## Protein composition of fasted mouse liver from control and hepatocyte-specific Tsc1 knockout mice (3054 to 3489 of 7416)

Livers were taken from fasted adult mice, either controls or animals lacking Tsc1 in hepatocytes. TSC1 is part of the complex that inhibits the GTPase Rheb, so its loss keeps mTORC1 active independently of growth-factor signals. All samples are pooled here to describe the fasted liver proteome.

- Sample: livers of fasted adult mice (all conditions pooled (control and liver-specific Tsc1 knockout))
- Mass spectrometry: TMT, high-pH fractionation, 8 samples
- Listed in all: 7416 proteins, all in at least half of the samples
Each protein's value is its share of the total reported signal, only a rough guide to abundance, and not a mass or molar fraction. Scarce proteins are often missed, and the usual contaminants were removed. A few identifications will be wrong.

- Stx7 – Syntaxin-7; 76 ppm
- Fam107b – Protein FAM107B; 76 ppm
- Lpcat3 – Lysophospholipid acyltransferase 5; 76 ppm
- Mtss1 – Protein MTSS 1; 76 ppm
- Mtco1 – Cytochrome c oxidase subunit 1; 76 ppm
- Fam98c – Family with sequence similarity 98, member C; 76 ppm
- Pitpnc1 – Cytoplasmic phosphatidylinositol transfer protein 1; 76 ppm
- Aup1 – Lipid droplet-regulating VLDL assembly factor AUP1; 75 ppm
- Klhdc4 – Kelch domain-containing protein 4; 75 ppm
- Mrpl22 – Large ribosomal subunit protein uL22m; 75 ppm
- Slc10a1 – Hepatic sodium/bile acid cotransporter; 75 ppm
- Atg5 – Autophagy protein 5; 75 ppm
- Dcakd – Dephospho-CoA kinase domain-containing protein; 75 ppm
- Hcls1 – Hematopoietic lineage cell-specific protein; 75 ppm
- Gatad2a – Transcriptional repressor p66 alpha; 75 ppm
- Tollip – Toll-interacting protein; 75 ppm
- Ero1b – ERO1-like protein beta; 75 ppm
- Map1s – Microtubule-associated protein 1S; 75 ppm
- Hmox1 – Heme oxygenase 1; 75 ppm
- Eml3 – Echinoderm microtubule-associated protein-like 3; 75 ppm
- Sap18 – Histone deacetylase complex subunit SAP18; 75 ppm
- Cyp7b1 – Cytochrome P450 7B1; 75 ppm
- Clec4f – C-type lectin domain family 4 member F; 75 ppm
- Kif1c – Kinesin-like protein KIF1C; 75 ppm
- Arhgef2 – Rho guanine nucleotide exchange factor 2; 75 ppm
- Sdsl – Serine dehydratase-like; 74 ppm
- Gtf2f1 – General transcription factor IIF subunit 1; 74 ppm
- Ppwd1 – Peptidylprolyl isomerase domain and WD repeat-containing protein 1; 74 ppm
- Gbp9 – Guanylate-binding protein 9; 74 ppm
- Ppp1cb – Serine/threonine-protein phosphatase PP1-beta catalytic subunit; 74 ppm
- Rpap3 – RNA polymerase II-associated protein 3; 74 ppm
- Mycbp – c-Myc-binding protein; 74 ppm
- Anapc1 – Anaphase-promoting complex subunit 1; 74 ppm
- Tigar – Fructose-2,6-bisphosphatase TIGAR; 74 ppm
- Git1 – ARF GTPase-activating protein GIT1; 74 ppm
- Wdr26 – WD repeat-containing protein 26; 74 ppm
- Ndst1 – Bifunctional heparan sulfate N-deacetylase/N-sulfotransferase 1; 74 ppm
- Ccz1 – Vacuolar fusion protein CCZ1 homolog; 74 ppm
- Sdhc – Succinate dehydrogenase cytochrome b560 subunit, mitochondrial; 74 ppm
- Hsd3b7 – 3 beta-hydroxysteroid dehydrogenase type 7; 74 ppm
- Cstf3 – Cleavage stimulation factor subunit 3; 74 ppm
- Dpf2 – Zinc finger protein ubi-d4; 74 ppm
- Rhpn2 – Rhophilin-2; 74 ppm
- Cpn1 – Carboxypeptidase N catalytic chain; 74 ppm
- Osgep – tRNA N6-adenosine threonylcarbamoyltransferase; 74 ppm
- Arglu1 – Arginine and glutamate-rich protein 1; 74 ppm
- Glb1 – Beta-galactosidase; 74 ppm
- Rbm27 – RNA-binding protein 27; 74 ppm
- Mdp1 – Magnesium-dependent phosphatase 1; 74 ppm
- Cog3 – Conserved oligomeric Golgi complex subunit 3; 74 ppm
- Lancl2 – LanC-like protein 2; 73 ppm
- Ptpn1 – Tyrosine-protein phosphatase non-receptor type 1; 73 ppm
- Pithd1 – PITH domain-containing protein 1; 73 ppm
- Taco1 – Translational activator of cytochrome c oxidase 1; 73 ppm
- Ubr1 – E3 ubiquitin-protein ligase UBR1; 73 ppm
- Ndufs4 – NADH dehydrogenase [ubiquinone] iron-sulfur protein 4, mitochondrial; 73 ppm
- Xab2 – Pre-mRNA-splicing factor SYF1; 73 ppm
- Pspc1 – Paraspeckle component 1; 73 ppm
- Zfyve19 – Abscission/NoCut checkpoint regulator; 73 ppm
- Slc12a7 – Solute carrier family 12 member 7; 73 ppm
- Wdr36 – WD repeat domain 36; 73 ppm
- Smap2 – Stromal membrane-associated protein 2; 73 ppm
- Nudt9 – ADP-ribose pyrophosphatase, mitochondrial; 73 ppm
- Sec61b – Protein transport protein Sec61 subunit beta; 73 ppm
- Nop2 – 28S rRNA (cytosine-C(5))-methyltransferase; 73 ppm
- Slc38a3 – Sodium-coupled neutral amino acid transporter 3; 73 ppm
- Aars2 – Alanine--tRNA ligase, mitochondrial; 73 ppm
- Swap70 – Switch-associated protein 70; 73 ppm
- Gga1 – ADP-ribosylation factor-binding protein GGA1; 73 ppm
- Serpinb6b – NK13; 73 ppm
- Adtrp – Androgen-dependent TFPI-regulating protein; 73 ppm
- Galns – N-acetylgalactosamine-6-sulfatase; 73 ppm
- Habp4 – Intracellular hyaluronan-binding protein 4; 73 ppm
- Gbp3 – Guanylate-binding protein 3; 73 ppm
- Cybb – NADPH oxidase 2; 73 ppm
- Kpna6 – Importin subunit alpha-7; 73 ppm
- Txnrd3 – Thioredoxin reductase 3; 73 ppm
- Fmr1 – Fragile X messenger ribonucleoprotein 1; 73 ppm
- Mup20 – Major urinary protein 20; 73 ppm
- Rdh13 – Retinol dehydrogenase 13; 72 ppm
- Ccdc12 – Coiled-coil domain-containing protein 12; 72 ppm
- Stk24 – Serine/threonine-protein kinase 24; 72 ppm
- Aqr – RNA helicase aquarius; 72 ppm
- Raver1 – Ribonucleoprotein PTB-binding 1; 72 ppm
- Sqstm1 – Sequestosome-1; 72 ppm
- G6pc1 – Glucose-6-phosphatase catalytic subunit 1; 72 ppm
- Faf1 – FAS-associated factor 1; 72 ppm
- Nufip2 – FMR1-interacting protein NUFIP2; 72 ppm
- Itch – E3 ubiquitin-protein ligase Itchy; 72 ppm
- Arl3 – ADP-ribosylation factor-like protein 3; 72 ppm
- Mapkapk2 – MAP kinase-activated protein kinase 2; 72 ppm
- Prp4k – Serine/threonine-protein kinase PRP4 homolog; 72 ppm
- Cisd3 – CDGSH iron-sulfur domain-containing protein 3, mitochondrial; 72 ppm
- Clic1 – Chloride intracellular channel protein 1; 72 ppm
- Mrpl15 – Large ribosomal subunit protein uL15m; 72 ppm
- Chn2 – Beta-chimaerin; 72 ppm
- Msh2 – DNA mismatch repair protein Msh2; 72 ppm
- Nup35 – Nucleoporin NUP35; 72 ppm
- Tacc2 – Transforming, acidic coiled-coil containing protein 2; 72 ppm
- Tubb5 – Tubulin beta-5 chain; 72 ppm
- Rab5b – Ras-related protein Rab-5B; 72 ppm
- Ndrg1 – Protein NDRG1; 72 ppm
- Sumo3 – Small ubiquitin-related modifier 3; 71 ppm
- Rbm22 – Pre-mRNA-splicing factor RBM22; 71 ppm
- Ncoa5 – Nuclear receptor coactivator 5; 71 ppm
- Ints4 – Integrator complex subunit 4; 71 ppm
- Rab4a – Ras-related protein Rab-4A; 71 ppm
- Sptlc2 – Serine palmitoyltransferase 2; 71 ppm
- Fscn1 – Fascin; 71 ppm
- Ighv1-26 – Ig heavy chain V region AC38 205.12; 71 ppm
- Snx3 – Sorting nexin-3; 71 ppm
- Mlkl – Mixed lineage kinase domain-like protein; 71 ppm
- Isg15 – Ubiquitin-like protein ISG15; 71 ppm
- Mcc – Mutated in colorectal cancers; 71 ppm
- Plek – Pleckstrin; 71 ppm
- Cwf19l1 – CWF19-like protein 1; 71 ppm
- Q9CYS6 – Uncharacterized protein C2orf72 homolog; 71 ppm
- Clec4g – C-type lectin domain family 4 member G; 71 ppm
- Phpt1 – 14 kDa phosphohistidine phosphatase; 71 ppm
- Vps52 – Vacuolar protein sorting-associated protein 52 homolog; 71 ppm
- Snx18 – Sorting nexin-18; 71 ppm
- Snx7 – Sorting nexin-7; 71 ppm
- Cog6 – Conserved oligomeric Golgi complex subunit 6; 71 ppm
- Aip – AH receptor-interacting protein; 71 ppm
- Rad23a – UV excision repair protein RAD23 homolog A; 71 ppm
- Lztfl1 – Leucine zipper transcription factor-like protein 1; 71 ppm
- Eloc – Elongin-C; 71 ppm
- Ubac2 – Ubiquitin-associated domain-containing protein 2; 71 ppm
- Vps33b – Vacuolar protein sorting-associated protein 33B; 71 ppm
- Cnot10 – CCR4-NOT transcription complex subunit 10; 71 ppm
- Dtymk – Thymidylate kinase; 71 ppm
- Mrpl45 – Large ribosomal subunit protein mL45; 71 ppm
- Gdap2 – Ganglioside-induced differentiation-associated protein 2; 71 ppm
- Mfap1b/Mfap1a – Microfibrillar-associated protein 1B; 70 ppm
- Mrpl16 – Large ribosomal subunit protein uL16m; 70 ppm
- Arhgef10l – Rho guanine nucleotide exchange factor 10-like protein; 70 ppm
- Arpc5 – Actin-related protein 2/3 complex subunit 5; 70 ppm
- Mgam – Sucrase-isomaltase, intestinal; 70 ppm
- Shank3 – SH3 and multiple ankyrin repeat domains protein 3; 70 ppm
- Emc10 – ER membrane protein complex subunit 10; 70 ppm
- Fars2 – Phenylalanine--tRNA ligase, mitochondrial; 70 ppm
- Gar1 – H/ACA ribonucleoprotein complex subunit 1; 70 ppm
- Ptprd – Receptor-type tyrosine-protein phosphatase delta; 70 ppm
- Pld4 – 5'-3' exonuclease PLD4; 70 ppm
- Gatm – Glycine amidinotransferase, mitochondrial; 70 ppm
- Mtnd5 – NADH-ubiquinone oxidoreductase chain 5; 70 ppm
- Tma7 – Translation machinery-associated protein 7; 70 ppm
- A1bg – Alpha-1B-glycoprotein; 70 ppm
- Ptdss1 – Phosphatidylserine synthase 1; 70 ppm
- Dhrs7l – Dehydrogenase/reductase 7 like 1; 70 ppm
- Gcc1 – GRIP and coiled-coil domain-containing protein 1; 70 ppm
- Fn3k – Fructosamine-3-kinase; 70 ppm
- Iqsec1 – IQ motif and SEC7 domain-containing protein 1; 70 ppm
- Fn3krp – Ketosamine-3-kinase; 70 ppm
- Nucks1 – Nuclear ubiquitous casein and cyclin-dependent kinase substrate 1; 70 ppm
- Ankle2 – Ankyrin repeat and LEM domain-containing protein 2; 70 ppm
- Col4a2 – Collagen alpha-2(IV) chain; 70 ppm
- Asrgl1 – Isoaspartyl peptidase/L-asparaginase; 70 ppm
- Txlna – Alpha-taxilin; 70 ppm
- Atpaf2 – ATP synthase mitochondrial F1 complex assembly factor 2; 70 ppm
- Exosc7 – Exosome complex exonuclease RRP42; 70 ppm
- Gsk3a – Glycogen synthase kinase-3 alpha; 70 ppm
- Them4 – Acyl-coenzyme A thioesterase THEM4; 70 ppm
- Polr2e – DNA-directed RNA polymerases I, II, and III subunit RPABC1; 70 ppm
- Ranbp10 – Ran-binding protein 10; 69 ppm
- Bnip1 – Vesicle transport protein SEC20; 69 ppm
- Mrpl49 – Large ribosomal subunit protein mL49; 69 ppm
- Scamp3 – Secretory carrier-associated membrane protein 3; 69 ppm
- Sf3a2 – Splicing factor 3A subunit 2; 69 ppm
- Brox – BRO1 domain-containing protein BROX; 69 ppm
- Sdr42e1 – Short-chain dehydrogenase/reductase family 42E member 1; 69 ppm
- Emd – Emerin; 69 ppm
- Vps8 – Vacuolar protein sorting-associated protein 8 homolog; 69 ppm
- Nup88 – Nuclear pore complex protein Nup88; 69 ppm
- Dip2c – Dip2c protein; 69 ppm
- Mgat1 – Alpha-1,3-mannosyl-glycoprotein 2-beta-N-acetylglucosaminyltransferase; 69 ppm
- Lgals1 – Galectin-1; 69 ppm
- Slc67a1 – Solute carrier family 22 member 18; 69 ppm
- Lmf1 – Lipase maturation factor 1; 69 ppm
- Cbr3 – Carbonyl reductase [NADPH] 3; 69 ppm
- Fam50a – Protein FAM50A; 69 ppm
- Csnk1d – Casein kinase I isoform delta; 69 ppm
- Dpysl3 – Dihydropyrimidinase-related protein 3; 69 ppm
- Wdr12 – Ribosome biogenesis protein WDR12; 69 ppm
- Abhd4 – (Lyso)-N-acylphosphatidylethanolamine lipase; 69 ppm
- Pla2g6 – 85/88 kDa calcium-independent phospholipase A2; 69 ppm
- Wars2 – Tryptophan--tRNA ligase, mitochondrial; 69 ppm
- Pex13 – Peroxisomal membrane protein PEX13; 69 ppm
- Nup54 – Nuclear pore complex protein Nup54; 69 ppm
- Adck1 – AarF domain-containing protein kinase 1; 69 ppm
- Bzw2 – eIF5-mimic protein 1; 69 ppm
- Ppm1f – Protein phosphatase 1F; 68 ppm
- Ado – 2-aminoethanethiol dioxygenase; 68 ppm
- Rab22a – Ras-related protein Rab-22A; 68 ppm
- Tbc1d24 – TBC1 domain family member 24; 68 ppm
- Selenof – Selenoprotein F; 68 ppm
- Dapk1 – Death-associated protein kinase 1; 68 ppm
- Q91WE4 – UPF0729 protein C18orf32 homolog; 68 ppm
- Macroh2a2 – Core histone macro-H2A.2; 68 ppm
- Adprh – ADP-ribosylhydrolase ARH1; 68 ppm
- Rab24 – Ras-related protein Rab-24; 68 ppm
- Kif3b – Kinesin-like protein KIF3B; 68 ppm
- Hpn – Serine protease hepsin; 68 ppm
- Parl – Presenilin-associated rhomboid-like protein, mitochondrial; 68 ppm
- Impact – Protein IMPACT; 68 ppm
- Nedd4l – E3 ubiquitin-protein ligase NEDD4-like; 68 ppm
- Atpaf1 – ATP synthase mitochondrial F1 complex assembly factor 1; 68 ppm
- Psme3ip1 – PSME3-interacting protein; 68 ppm
- Tars3 – Threonine--tRNA ligase 2, cytoplasmic; 68 ppm
- Agfg1 – Arf-GAP domain and FG repeat-containing protein 1; 68 ppm
- Kif2a – Kinesin-like protein KIF2A; 68 ppm
- Wdfy1 – WD repeat and FYVE domain-containing protein 1; 68 ppm
- Cd5l – CD5 antigen-like; 68 ppm
- Camsap3 – Calmodulin-regulated spectrin-associated protein 3; 68 ppm
- Stk38 – Serine/threonine-protein kinase 38; 68 ppm
- Slco2a1 – Solute carrier organic anion transporter family member 2A1; 68 ppm
- Nptn – Neuroplastin; 68 ppm
- Slc25a24 – Mitochondrial adenyl nucleotide antiporter SLC25A24; 68 ppm
- Mtif3 – Translation initiation factor IF-3, mitochondrial; 68 ppm
- Utp14a – U3 small nucleolar RNA-associated protein 14 homolog A; 68 ppm
- Ate1 – Arginyl-tRNA--protein transferase 1; 68 ppm
- Gabpa – GA-binding protein alpha chain; 68 ppm
- Tbc1d5 – TBC1 domain family member 5; 68 ppm
- Reep3 – Receptor expression-enhancing protein 3; 67 ppm
- Vps25 – Vacuolar protein-sorting-associated protein 25; 67 ppm
- Ppil3 – Peptidyl-prolyl cis-trans isomerase-like 3; 67 ppm
- Amfr – E3 ubiquitin-protein ligase AMFR; 67 ppm
- Dguok – Deoxyguanosine kinase, mitochondrial; 67 ppm
- Smarcd2 – SWI/SNF-related matrix-associated actin-dependent regulator of chromatin subfamily D member 2; 67 ppm
- Asgr2 – Asialoglycoprotein receptor 2; 67 ppm
- Commd7 – COMM domain-containing protein 7; 67 ppm
- Snx12 – Sorting nexin-12; 67 ppm
- Gm9242; 67 ppm
- Syk – Tyrosine-protein kinase SYK; 67 ppm
- Dnajb1 – DnaJ homolog subfamily B member 1; 67 ppm
- Fam114a2 – Protein FAM114A2; 67 ppm
- Exosc9 – Exosome complex component RRP45; 67 ppm
- Msr1 – Macrophage scavenger receptor types I and II; 67 ppm
- S100a8 – Protein S100-A8; 67 ppm
- Smg1 – Serine/threonine-protein kinase SMG1; 67 ppm
- Zc3h18 – Zinc finger CCCH domain-containing protein 18; 67 ppm
- Septin4 – Septin-4; 67 ppm
- Sdf4 – 45 kDa calcium-binding protein; 67 ppm
- Slc1a2 – Excitatory amino acid transporter 2; 67 ppm
- Sec11a – Signal peptidase complex catalytic subunit SEC11A; 67 ppm
- Serpina1b – Alpha-1-antitrypsin 1-2; 67 ppm
- Cnot9 – CCR4-NOT transcription complex subunit 9; 67 ppm
- Pars2 – Probable proline--tRNA ligase, mitochondrial; 67 ppm
- Itgal – Integrin alpha-L; 66 ppm
- Rrp1 – Ribosomal RNA processing protein 1 homolog A; 66 ppm
- Arid1a – AT-rich interactive domain-containing protein 1A; 66 ppm
- Coq4 – Ubiquinone biosynthesis protein COQ4 homolog, mitochondrial; 66 ppm
- Plod3 – Multifunctional procollagen lysine hydroxylase and glycosyltransferase LH3; 66 ppm
- Vps11 – Vacuolar protein sorting-associated protein 11 homolog; 66 ppm
- Alg2 – Alpha-1,3/1,6-mannosyltransferase ALG2; 66 ppm
- Nfu1 – NFU1 iron-sulfur cluster scaffold homolog, mitochondrial; 66 ppm
- Lifr – Leukemia inhibitory factor receptor; 66 ppm
- Pex11b – Peroxisomal membrane protein 11B; 66 ppm
- Isca2 – Iron-sulfur cluster assembly 2 homolog, mitochondrial; 66 ppm
- Ppil4 – Peptidyl-prolyl cis-trans isomerase-like 4; 66 ppm
- Scaf4 – SR-related and CTD-associated factor 4; 66 ppm
- Gba2 – Non-lysosomal glucosylceramidase; 66 ppm
- Exoc6 – Exocyst complex component 6; 66 ppm
- Cavin1 – Caveolae-associated protein 1; 66 ppm
- Pin4 – Peptidyl-prolyl cis-trans isomerase NIMA-interacting 4; 66 ppm
- Mgat2 – Alpha-1,6-mannosyl-glycoprotein 2-beta-N-acetylglucosaminyltransferase; 66 ppm
- Dennd1a – DENN domain-containing protein 1A; 66 ppm
- Ifit3 – Interferon-induced protein with tetratricopeptide repeats 3; 66 ppm
- QNG1 – Queuosine 5'-phosphate N-glycosylase/hydrolase; 66 ppm
- Polrmt – DNA-directed RNA polymerase, mitochondrial; 66 ppm
- Ciao3 – Cytosolic iron-sulfur assembly component 3; 66 ppm
- Lcat – Phosphatidylcholine-sterol acyltransferase; 66 ppm
- Tpd52 – Tumor protein D52; 66 ppm
- Mtmr1 – Phosphatidylinositol-3-phosphate phosphatase MTMR1; 66 ppm
- Rela – Transcription factor p65; 66 ppm
- Cpne1 – Copine-1; 65 ppm
- Snx27 – Sorting nexin-27; 65 ppm
- Hip1 – Huntingtin-interacting protein 1; 65 ppm
- Kdm1a – Lysine-specific histone demethylase 1A; 65 ppm
- Utp20 – Small subunit processome component 20 homolog; 65 ppm
- Chmp2b – Charged multivesicular body protein 2b; 65 ppm
- Vnn3 – Vascular non-inflammatory molecule 3; 65 ppm
- Cyp4f15 – Cytochrome P450 CYP4F15; 65 ppm
- Ghitm – Growth hormone-inducible transmembrane protein; 65 ppm
- Pltp – Phospholipid transfer protein; 65 ppm
- Txndc12 – Thioredoxin domain-containing protein 12; 65 ppm
- Siae – Sialate O-acetylesterase; 65 ppm
- Chac2 – Putative glutathione-specific gamma-glutamylcyclotransferase 2; 65 ppm
- Dio1 – Type I iodothyronine deiodinase; 65 ppm
- Cox15 – Heme A synthase COX15; 65 ppm
- Dnajc8 – DnaJ homolog subfamily C member 8; 65 ppm
- Acot9/Acot10 – Acyl-coenzyme A thioesterase 9, mitochondrial; 65 ppm
- Zpr1 – Zinc finger protein ZPR1; 65 ppm
- Trmu – Mitochondrial tRNA-specific 2-thiouridylase 1; 65 ppm
- Hnrnph2 – Heterogeneous nuclear ribonucleoprotein H2; 65 ppm
- Apom – Apolipoprotein M; 65 ppm
- Ociad2 – OCIA domain-containing protein 2; 65 ppm
- Pfdn1 – Prefoldin subunit 1; 65 ppm
- Ccdc9 – Coiled-coil domain-containing protein 9; 65 ppm
- Spg11 – Spatacsin; 65 ppm
- Stmn1 – Stathmin; 65 ppm
- Atp7b – Copper-transporting ATPase 2; 64 ppm
- Mrpl3 – Large ribosomal subunit protein uL3m; 64 ppm
- Gpaa1 – GPI-anchor transamidase component GPAA1; 64 ppm
- Chtop – Chromatin target of PRMT1 protein; 64 ppm
- Cstf2 – Cleavage stimulation factor subunit 2; 64 ppm
- Ddhd2 – Triacylglycerol hydrolase DDHD2; 64 ppm
- Uqcrh – Cytochrome b-c1 complex subunit 6, mitochondrial; 64 ppm
- Plekhg3 – Pleckstrin homology domain-containing family G member 3; 64 ppm
- Frg1 – Protein FRG1; 64 ppm
- Myl12b – Myosin regulatory light chain 12B; 64 ppm
- St6gal1 – Beta-galactoside alpha-2,6-sialyltransferase 1; 64 ppm
- Gsk3b – Glycogen synthase kinase-3 beta; 64 ppm
- Fcgrt – IgG receptor FcRn large subunit p51; 64 ppm
- Mrps25 – Small ribosomal subunit protein mS25; 64 ppm
- Ppfia1 – Ppfia1 protein; 64 ppm
- P2rx4 – P2X purinoceptor 4; 64 ppm
- Mrpl47 – Large ribosomal subunit protein uL29m; 64 ppm
- Timm9 – Mitochondrial import inner membrane translocase subunit Tim9; 64 ppm
- Zdhhc5 – Palmitoyltransferase ZDHHC5; 64 ppm
- Erbb3 – Receptor tyrosine-protein kinase erbB-3; 64 ppm
- Rdh10 – Retinol dehydrogenase 10; 64 ppm
- Pym1 – Partner of Y14 and mago; 64 ppm
- Itgb3 – Integrin beta-3; 64 ppm
- Ralbp1 – RalA-binding protein 1; 64 ppm
- Tfip11 – Tuftelin-interacting protein 11; 64 ppm
- Engase – Cytosolic endo-beta-N-acetylglucosaminidase; 64 ppm
- Inpp5a – Inositol polyphosphate-5-phosphatase A; 64 ppm
- Ywhag – 14-3-3 protein gamma; 63 ppm
- Rrp12 – RRP12-like protein; 63 ppm
- Rraga/Rragb – Ras-related GTP-binding protein A; 63 ppm
- Cda – Cytidine deaminase; 63 ppm
- A430005L14Rik – UPF0688 protein C1orf174 homolog; 63 ppm
- Ostf1 – Osteoclast-stimulating factor 1; 63 ppm
- Nifk – MKI67 FHA domain-interacting nucleolar phosphoprotein; 63 ppm
- Dcun1d1 – DCN1-like protein 1; 63 ppm
- Lipe – Hormone-sensitive lipase; 63 ppm
- Trir – Telomerase RNA component interacting RNase; 63 ppm
- Tp53rkb – EKC/KEOPS complex subunit Tp53rkb; 63 ppm
- Trim56 – E3 ubiquitin-protein ligase TRIM56; 63 ppm
- Pid1 – PTB-containing, cubilin and LRP1-interacting protein; 63 ppm
- Necap1 – Adaptin ear-binding coat-associated protein 1; 63 ppm
- Ighv6-3 – Ig heavy chain V-III region ABE-47N; 63 ppm
- Slc25a4 – ADP/ATP translocase 1; 63 ppm
- Man1b1 – Endoplasmic reticulum mannosyl-oligosaccharide 1,2-alpha-mannosidase; 63 ppm
- Zyx – Zyxin; 63 ppm
- Luzp1 – Leucine zipper protein 1; 63 ppm
- Dpm1 – Dolichol-phosphate mannosyltransferase subunit 1; 63 ppm
- Pex14 – Peroxisomal membrane protein PEX14; 63 ppm
- Cyp2d9 – Cytochrome P450 2D9; 63 ppm
- Gnl3 – Guanine nucleotide-binding protein-like 3; 63 ppm
- Vps33a – Vacuolar protein sorting-associated protein 33A; 63 ppm
- Arrb2 – Beta-arrestin-2; 63 ppm
- Chmp2a – Charged multivesicular body protein 2a; 63 ppm
- Exoc6b – Exocyst complex component 6B; 63 ppm
- Trim21 – E3 ubiquitin-protein ligase TRIM21; 63 ppm
- Alkbh6 – Probable RNA/DNA demethylase ALKBH6; 63 ppm
- Usp8 – Ubiquitin carboxyl-terminal hydrolase 8; 63 ppm
- Brd4 – Bromodomain-containing protein 4; 63 ppm
- Rcc1l – RCC1-like G exchanging factor-like protein; 63 ppm
- Mvk – Mevalonate kinase; 62 ppm
- Lsm14a – Protein LSM14 homolog A; 62 ppm
- Fpgs – Folylpolyglutamate synthase, mitochondrial; 62 ppm
- Mtnd1 – NADH-ubiquinone oxidoreductase chain 1; 62 ppm
- Cpsf2 – Cleavage and polyadenylation specificity factor subunit 2; 62 ppm
- Nup85 – Nuclear pore complex protein Nup85; 62 ppm
- Rbpms – RNA-binding protein with multiple splicing; 62 ppm
- Stx4 – Syntaxin-4; 62 ppm
- Asap1 – Arf-GAP with SH3 domain, ANK repeat and PH domain-containing protein 1; 62 ppm
- Nmnat3 – Nicotinamide/nicotinic acid mononucleotide adenylyltransferase 3; 62 ppm
- Dap – Death-associated protein 1; 62 ppm
- Ndufa2 – NADH dehydrogenase [ubiquinone] 1 alpha subcomplex subunit 2; 62 ppm
- Nt5dc1 – 5'-nucleotidase domain-containing protein 1; 62 ppm
- Pald1 – Paladin; 62 ppm
- Nhlrc3 – NHL repeat-containing protein 3; 62 ppm
- Slc29a1 – Equilibrative nucleoside transporter 1; 62 ppm
- Ptpra – Receptor-type tyrosine-protein phosphatase alpha; 62 ppm
- Arl8a – ADP-ribosylation factor-like protein 8A; 62 ppm
- Stk38l – Serine/threonine-protein kinase 38-like; 62 ppm
- Rhot2 – Mitochondrial Rho GTPase 2; 62 ppm
- Hmgb3 – High mobility group protein B3; 62 ppm
- Wdr43 – WD repeat-containing protein 43; 62 ppm
- Txndc15 – Thioredoxin domain-containing protein 15; 62 ppm
- Gadd45gip1 – Large ribosomal subunit protein mL64; 62 ppm
- Bnip3 – BCL2/adenovirus E1B 19 kDa protein-interacting protein 3; 62 ppm
- Necap2 – Adaptin ear-binding coat-associated protein 2; 62 ppm
- Dnajb6 – DnaJ homolog subfamily B member 6; 62 ppm
- Ogn – Mimecan; 62 ppm
- Zhx3 – Zinc fingers and homeoboxes protein 3; 62 ppm
- Pdcl3 – Phosducin-like protein 3; 62 ppm
- Lamtor1 – Ragulator complex protein LAMTOR1; 62 ppm
- Pes1 – Pescadillo homolog; 61 ppm
- Hnf4a – Hepatocyte nuclear factor 4-alpha; 61 ppm
- Zcchc8 – Zinc finger CCHC domain-containing protein 8; 61 ppm
- Lin7a – Protein lin-7 homolog A; 61 ppm
- Ccdc124 – Coiled-coil domain-containing protein 124; 61 ppm
- Q6PIU9 – Uncharacterized protein FLJ45252 homolog; 61 ppm
- Oxct1 – Succinyl-CoA:3-ketoacid coenzyme A transferase 1, mitochondrial; 61 ppm
- Zmynd8 – Zinc finger, MYND-type containing 8; 61 ppm
- Orm1 – Alpha-1-acid glycoprotein 1; 61 ppm
- Tatdn1 – Deoxyribonuclease TATDN1; 61 ppm
- Serhl – Serine hydrolase-like protein; 61 ppm
- Fbxo6 – F-box only protein 6; 61 ppm
- Psmf1 – Proteasome inhibitor PI31 subunit; 61 ppm
- Armc10 – Armadillo repeat-containing protein 10; 61 ppm
- Ubxn6 – UBX domain-containing protein 6; 61 ppm
- Sult3a1 – Amine sulfotransferase; 61 ppm
- Ttc7a – Tetratricopeptide repeat protein 7A; 61 ppm
- Nr3c1 – Glucocorticoid receptor; 61 ppm
- Mettl27 – Methyltransferase like 27; 61 ppm
- Ctso – Cathepsin O; 61 ppm
- Wdr37 – WD repeat-containing protein 37; 61 ppm
- Nagk – N-acetyl-D-glucosamine kinase; 61 ppm
- Bet1 – BET1 homolog; 61 ppm
- Pbrm1 – Protein polybromo-1; 61 ppm
- Creg1 – Protein CREG1; 61 ppm
- Pi4k2b – Phosphatidylinositol 4-kinase type 2-beta; 61 ppm
- Plekhf2 – Pleckstrin homology domain-containing family F member 2; 61 ppm
- Ralgapa2 – Ral GTPase-activating protein subunit alpha-2; 61 ppm
- Rnaset2b/Rnaset2a – Ribonuclease T2-B; 61 ppm
- Capg – Macrophage-capping protein; 60 ppm
- Ikbkb – Inhibitor of nuclear factor kappa-B kinase subunit beta; 60 ppm
- Sos1 – Son of sevenless homolog 1; 60 ppm
- Gnai3 – Guanine nucleotide-binding protein G(i) subunit alpha-3; 60 ppm
- Rad50 – DNA repair protein RAD50; 60 ppm
- Stk10 – Serine/threonine-protein kinase 10; 60 ppm
- Rp2 – Protein XRP2; 60 ppm
- Pals1 – Protein PALS1; 60 ppm
- Jchain – Immunoglobulin J chain; 60 ppm
- Spast – Spastin; 60 ppm
- Ddah2 – Putative hydrolase DDAH2; 60 ppm
- Sigirr – Single Ig IL-1-related receptor; 60 ppm
- Dhx58 – ATP-dependent RNA helicase DHX58; 60 ppm
- Shoc2 – Leucine-rich repeat protein SHOC-2; 60 ppm
- Srsf7 – Serine/arginine-rich splicing factor 7; 60 ppm
- Tomm34 – Mitochondrial import receptor subunit TOM34; 60 ppm